## CTHT_0041360 – Putative 20S pre-rRNA protein in Chaetomium thermophilum

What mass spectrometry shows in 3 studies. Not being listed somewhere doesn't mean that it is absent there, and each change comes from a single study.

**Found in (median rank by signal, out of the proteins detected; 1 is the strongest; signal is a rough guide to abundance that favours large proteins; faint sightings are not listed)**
  cultured cells — rank 2200 of 5000 (1 study)

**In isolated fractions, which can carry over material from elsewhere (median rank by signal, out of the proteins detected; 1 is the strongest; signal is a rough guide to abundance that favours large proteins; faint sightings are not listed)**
  cultured cells, high-molecular-weight SEC fractions — rank 430 of 3000 (1 study)

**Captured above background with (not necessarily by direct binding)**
  SND3-TwinStrep/CCDC47-FLAG pull-down vs wild-type control pull-down, both in the ribosome-pellet fraction — ribosome-pellet fraction of anti-FLAG pull-downs from Chaetomium thermophilum membranes — quantified only in SND3/CCDC47 pellet (n=4)